Danio rerio KN motif and ankyrin repeat domain-containing protein 4 isoform X1 (kank4)

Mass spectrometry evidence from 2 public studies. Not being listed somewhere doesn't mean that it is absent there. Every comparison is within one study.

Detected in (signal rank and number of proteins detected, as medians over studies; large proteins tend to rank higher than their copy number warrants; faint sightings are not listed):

• ventricle — #1500 of 5000 (1 study)
• atrium — #1600 of 5300 (1 study)
• PAC2 cells — #3500 of 6400 (1 study)